Cnn2 (Calponin-2) in Mus musculus (entries 1 to 194 of 388)

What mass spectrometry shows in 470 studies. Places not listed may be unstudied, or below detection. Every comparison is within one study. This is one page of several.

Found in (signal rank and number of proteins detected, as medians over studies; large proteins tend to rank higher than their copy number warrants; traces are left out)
- calvarial osteoblasts; rank 98 of 4800 (1 study)
- spleen T cells; rank 140 of 3300 (1 study)
- TtT/GF cells; rank 120 of 2000 (1 study)
- pericytes; rank 220 of 5000 (1 study)
- blood myeloid cells; rank 260 of 6000 (1 study)
- lung adenocarcinoma cells; rank 250 of 5500 (1 study)
- Hoxb8-derived neutrophils; rank 210 of 3900 (1 study)
- small cell lung cancer cells; rank 280 of 5700 (1 study)
- granulosa cells; rank 210 of 3200 (1 study)
- lung fibroblasts; rank 320 of 7100 (1 study)
- embryonic fibroblasts; rank 270 of 4800 (26 studies, middle half 150 to 400)
- B cells; rank 320 of 6000 (3 studies, 270 to 680)
- CD4+ T cells; rank 320 of 6100 (9 studies, middle half 230 to 480)
- bone marrow neutrophils; rank 250 of 3700 (4 studies, 120 to 600)
- glomeruli; rank 440 of 9700 (1 study)
- MPC3 cells; rank 220 of 2500 (1 study)
- aorta; rank 240 of 2800 (6 studies, 130 to 870)
- kidney glomerulus; rank 440 of 8800 (1 study)
- blood basophils; rank 290 of 3700 (1 study)
- CLU177 cells; rank 310 of 4100 (1 study)
- middle cerebral artery; rank 160 of 1100 (1 study)
- natural killer cells; rank 340 of 4600 (2 studies, 140 to 540)
- aortic root; rank 250 of 2400 (1 study)
- tenocytes; rank 410 of 6200 (1 study)
- γδT17 cells; rank 410 of 6100 (1 study)
- naive CD8+ T cells; rank 380 of 4700 (2 studies, 230 to 520)
- marginal zone B cells; rank 420 of 4900 (1 study)
- splenic marginal zone B cells; rank 420 of 4900 (1 study)
- T cells; rank 430 of 5100 (4 studies, 200 to 910)
- lung; rank 430 of 5000 (22 studies, middle half 300 to 640)
- splenic CD4+ T cells; rank 250 of 1700 (1 study)
- mast cells; rank 500 of 6600 (1 study)
- forearm bone; rank 500 of 6400 (1 study)
- small mesenteric artery; rank 210 of 1100 (1 study)
- pelvis; rank 510 of 6100 (1 study)
- spleen; rank 520 of 6100 (13 studies, middle half 350 to 650)
- thoracic aorta; rank 460 of 4400 (2 studies, 380 to 530)
- renal proximal tubule cells; rank 320 of 2000 (1 study)
- activated splenocytes; rank 520 of 5000 (1 study)
- induced regulatory T cells; rank 450 of 3800 (1 study)
- activated B cells; rank 660 of 7800 (2 studies, 280 to 1000)
- C2C12 cells; rank 600 of 6100 (2 studies, 530 to 660)
- thymus; rank 680 of 7800 (3 studies, 530 to 1300)
- lymph node T cells; rank 660 of 7000 (1 study)
- spleen B cells; rank 610 of 5900 (2 studies, 360 to 860)
- alveolar type 2 cells; rank 490 of 3700 (1 study)
- skin fibroblasts; rank 590 of 5400 (1 study)
- cortical astrocytes; rank 500 of 3900 (2 studies, 470 to 520)
- bEnd.3 cells; rank 620 of 5300 (2 studies, 440 to 800)
- NIH-3T3 cells; rank 580 of 4600 (8 studies, middle half 420 to 720)
- kidney abscess (Mus musculus with Staphylococcus aureus); rank 400 of 2100 (1 study)
- MutuDC cells; rank 700 of 6400 (1 study)
- iKras PDAC cells; rank 630 of 5100 (1 study)
- lung neutrophils; rank 560 of 4000 (2 studies, 440 to 680)
- CD8+ T cells; rank 720 of 6500 (15 studies, middle half 440 to 930)
- fibroblasts; rank 720 of 6400 (2 studies, 240 to 1200)
- superior mesenteric artery; rank 450 of 2400 (1 study)
- B16-F10 cells; rank 800 of 7400 (1 study)
- femur; rank 570 of 3700 (2 studies, 450 to 690)
- peritoneal exudate cells; rank 650 of 4700 (1 study)
- cortical thymic epithelial cells; rank 510 of 2900 (1 study)
- bone marrow monocytes; rank 640 of 4100 (1 study)
- lineage-negative bone marrow cells; rank 640 of 4000 (1 study)
- leukemia stem cells; rank 780 of 6100 (2 studies, 630 to 940)
- calvaria; rank 700 of 4600 (1 study)
- lymph node fibroblastic reticular cells; rank 540 of 2800 (1 study)
- pulmonary artery smooth muscle cells; rank 500 of 2200 (1 study)
- stomach; rank 940 of 7700 (3 studies, 610 to 1500)
- ML-1 cells; rank 900 of 7000 (1 study)
- mIMCD-3 cells; rank 810 of 5100 (2 studies, 750 to 870)
- activated T cells; rank 550 of 2300 (1 study)
- liver sinusoidal endothelial cells; rank 970 of 6500 (1 study)
- Renca cells; rank 370 of 920 (1 study)
- Th2 cells; rank 1000 of 7200 (2 studies, 1000 to 1100)
- monocytic MDSCs; rank 530 of 1900 (1 study)
- mesangial cells; rank 730 of 3500 (1 study)
- pancreatic cancer organoids; rank 880 of 5100 (1 study)
- LLC cells; rank 920 of 5500 (1 study)
- MEF cells; rank 890 of 5100 (1 study)
- pancreatic cancer cells; rank 1100 of 7100 (1 study)
- embryo head; rank 1100 of 7400 (1 study)
- Hepa 1-6 cells; rank 1000 of 6100 (2 studies, 830 to 1200)
- cytotoxic T cells; rank 1000 of 6600 (5 studies, 800 to 1100)
- cancer-associated fibroblasts; rank 960 of 5500 (1 study)
- head; rank 1000 of 5800 (1 study)
- naive CD4+ T cells; rank 770 of 3500 (4 studies, 210 to 3100)
- abscess interface (Mus musculus with Staphylococcus aureus); rank 620 of 2200 (1 study)
- cortical projection neurons; rank 500 of 1400 (1 study)
- T-cell blasts; rank 860 of 4100 (1 study)
- reprogrammed hepatocytes; rank 840 of 3800 (1 study)
- cardiac endothelial cells; rank 630 of 2100 (1 study)
- bone marrow; rank 710 of 2600 (5 studies, 46 to 1100)
- hematopoietic progenitor cells; rank 1100 of 6600 (1 study)
- kidney medullary cells; rank 910 of 4200 (1 study)
- splenic red pulp macrophages; rank 1200 of 6400 (1 study)
- cardiac outflow tract; rank 1200 of 6200 (1 study)
- skin; rank 770 of 2700 (3 studies, 670 to 1300)
- muscle; rank 880 of 3500 (1 study)
- Pfa1 embryonic fibroblasts; rank 660 of 1900 (1 study)
- AML cells; rank 1100 of 5600 (1 study)
- spinal cord macrophages; rank 1400 of 8400 (1 study)
- intestine; rank 1300 of 7600 (3 studies, 820 to 1900)
- spinal cord neural stem cells; rank 1100 of 5400 (1 study)
- lung tumor; rank 1100 of 5000 (2 studies, 710 to 1500)
- Pfa1 cells; rank 1000 of 4100 (1 study)
- type II pneumocytes; rank 640 of 1600 (1 study)
- neural progenitor cells; rank 1100 of 4600 (2 studies)
- primary myoblasts; rank 1200 of 5000 (2 studies, 530 to 1800)
- C2C12 myotubes; rank 990 of 3700 (4 studies, 270 to 1900)
- muscle stem cells; rank 1300 of 5900 (2 studies, 650 to 1900)
- peritoneal mast cells; rank 1100 of 4700 (1 study)
- C2C12 myoblasts; rank 690 of 1700 (1 study)
- bone marrow-derived dendritic cells; rank 960 of 3200 (1 study)
- podocytes; rank 1300 of 5500 (2 studies, 120 to 2400)
- glomerulus; rank 1100 of 4200 (5 studies, 210 to 1800)
- right atrium; rank 1300 of 5500 (2 studies, 1000 to 1600)
- synovial fluid; rank 800 of 2000 (1 study)
- Hoxb8 progenitor cells; rank 1300 of 4800 (1 study)
- sciatic nerve; rank 1200 of 4500 (3 studies, 870 to 1900)
- cochlea; rank 670 of 1300 (1 study)
- circle of Willis; rank 1200 of 4000 (1 study)
- cultured microglia; rank 1600 of 7000 (1 study)
- posterior presomitic mesoderm; rank 1600 of 7400 (1 study)
- somites; rank 1700 of 7500 (1 study)
- kidney cortex; rank 840 of 1800 (1 study)
- preMegE bone marrow progenitors; rank 1300 of 4200 (1 study)
- forepaw; rank 1200 of 3500 (1 study)
- aortic arch; rank 920 of 1900 (2 studies, 520 to 1300)
- AML12 cells; rank 1300 of 3900 (2 studies, 1100 to 1500)
- blood progenitor cells; rank 1900 of 8300 (1 study)
- anterior presomitic mesoderm; rank 1800 of 7500 (1 study)
- blastocyst; rank 1400 of 4400 (3 studies, 620 to 2500)
- jejunum; rank 1800 of 6700 (2 studies, 1500 to 2100)
- colon; rank 1300 of 3400 (11 studies, middle half 1100 to 1500)
- hepatocellular carcinoma tumor; rank 740 of 1100 (1 study)
- liver endothelial cells; rank 1400 of 4100 (1 study)
- RIL-175 cells; rank 990 of 1900 (1 study)
- left atrium; rank 1700 of 5300 (2 studies, 1500 to 1900)
- Th17 cells; rank 1600 of 4600 (2 studies, 990 to 2100)
- forebrain; rank 2000 of 7600 (1 study)
- peripheral nerve; rank 1300 of 2900 (1 study)
- neural stem cells; rank 1800 of 6000 (2 studies, 560 to 3100)
- cecal submucosal edema; rank 1100 of 2100 (1 study)
- embryo; rank 1800 of 5700 (1 study)
- kidney; rank 1700 of 5200 (21 studies, middle half 1300 to 2400)
- 3T3-L1 adipocytes; rank 1300 of 3000 (1 study)
- brain endothelial cells; rank 1600 of 4300 (5 studies, 1200 to 3800)
- epididymal white adipose tissue; rank 1800 of 5500 (4 studies, 1200 to 3100)
- skeletal muscle; rank 1800 of 5100 (4 studies, 1500 to 2700)
- small intestine; rank 2000 of 6000 (2 studies, 1700 to 2200)
- ovary; rank 2100 of 6900 (2 studies, 1800 to 2400)
- gonadal white adipocytes; rank 2200 of 7600 (1 study)
- LM3 cells; rank 2000 of 5800 (1 study)
- tendon; rank 1400 of 3000 (2 studies, 1300 to 1600)
- cecum; rank 1800 of 4200 (1 study)
- large intestine; rank 2300 of 7300 (1 study)
- EpH4 cells; rank 1200 of 1800 (1 study)
- prostate; rank 1500 of 3100 (2 studies, 1500 to 1600)
- NCU10K cells; rank 1700 of 3600 (1 study)
- hepatoma cells; rank 2600 of 8600 (1 study)
- preosteoclasts; rank 2100 of 5600 (1 study)
- spermatogonia; rank 2500 of 7300 (1 study)
- cecal contents (microbial community with Mus musculus); rank 1200 of 1800 (1 study)
- bone marrow inflammatory monocytes; rank 2400 of 6700 (1 study)
- glomerular endothelial cells; rank 1900 of 4000 (1 study)
- right ventricle; rank 2100 of 4900 (3 studies, 1800 to 2100)
- embryonic stem cells; rank 2100 of 5000 (19 studies, middle half 1600 to 3400)
- bone marrow-derived macrophages; rank 2400 of 6300 (5 studies, 1300 to 3300)
- CT26 cells; rank 1400 of 2100 (1 study)
- back skin; rank 1800 of 3600 (1 study)
- sublingual gland; rank 1900 of 3900 (1 study)
- ileum; rank 2400 of 6100 (1 study)
- preCFU-E bone marrow progenitors; rank 2100 of 4400 (1 study)
- kidney (Mus musculus with Mouse kidney parvovirus); rank 1400 of 2100 (1 study)
- heart; rank 2100 of 4300 (24 studies, middle half 1600 to 2700)
- left ventricle; rank 2200 of 4900 (4 studies, 1800 to 2900)
- neuroblastoma tumor; rank 2900 of 8200 (2 studies, 2700 to 3100)
- tail tendon; rank 1600 of 2300 (1 study)
- subcutaneous white adipose tissue; rank 2600 of 6100 (3 studies, 1400 to 3100)
- subcutaneous adipose tissue; rank 2700 of 6200 (2 studies, 2200 to 3100)
- Neuro-2a cells; rank 2800 of 6900 (3 studies, 1800 to 3100)
- fetal liver HSPCs; rank 2100 of 3800 (1 study)
- MH22a cells; rank 2700 of 6300 (1 study)
- saliva; rank 1800 of 2700 (1 study)
- cerebrospinal fluid; rank 1900 of 2800 (1 study)
- spermatocytes; rank 3000 of 7000 (1 study)
- proximal colon; rank 2800 of 5900 (1 study)
- activated CD4+ T cells; rank 2500 of 4800 (1 study)
- gonadal adipose tissue; rank 2900 of 6400 (1 study)
- pancreatic ductal adenocarcinoma xenograft (Homo sapiens with Mus musculus); rank 1900 of 2800 (1 study)
- kidney tubules; rank 2900 of 6100 (2 studies, 2800 to 2900)
- soleus muscle; rank 2600 of 5100 (2 studies, 2000 to 3200)
- visceral adipose tissue; rank 3000 of 6400 (2 studies, 2600 to 3300)
- gastrocnemius muscle; rank 2300 of 3500 (2 studies, 1200 to 3300)